== FAM162A – Family with sequence similarity 162 member A, Canis lupus ==

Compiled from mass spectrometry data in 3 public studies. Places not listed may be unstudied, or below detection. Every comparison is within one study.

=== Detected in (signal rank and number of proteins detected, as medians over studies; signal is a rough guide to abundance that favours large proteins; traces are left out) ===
- endothelial colony-forming cells  #4000 of 7200 (1 study)

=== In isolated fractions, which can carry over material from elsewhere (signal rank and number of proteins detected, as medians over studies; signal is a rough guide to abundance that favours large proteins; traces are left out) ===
- distal colon, mucus  #230 of 3600 (1 study)
- proximal colon, mucus  #250 of 3200 (1 study)
- cecum, mucus  #290 of 2700 (1 study)
- ileum, mucus  #800 of 3100 (1 study)
- duodenum, mucus  #990 of 3300 (1 study)

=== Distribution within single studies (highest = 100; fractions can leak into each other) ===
- distal colon mucus 100, proximal colon mucus 87, cecum mucus 78, ileum mucus 16, down to jejunum mucus 4

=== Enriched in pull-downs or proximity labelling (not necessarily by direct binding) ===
- claudin 10b pull-down vs GFP alone [anti-GFP pull-downs from MDCK-C7 cells expressing tagged human claudins or GFP]: 4.6x (n=4)
- claudin 12 pull-down vs GFP alone [anti-GFP pull-downs from MDCK-C7 cells expressing tagged human claudins or GFP]: 3.3x (n=4)
- claudin 15 pull-down vs GFP alone [anti-GFP pull-downs from MDCK-C7 cells expressing tagged human claudins or GFP]: 5.8x (n=4)
- claudin 18.1 pull-down vs GFP alone [anti-GFP pull-downs from MDCK-C7 cells expressing tagged human claudins or GFP]: 3.4x (n=4); this study has 2 more such comparisons

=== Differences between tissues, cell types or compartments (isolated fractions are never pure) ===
- proximal colon vs jejunum [gastrointestinal mucus from dogs]: 24x higher (n=2)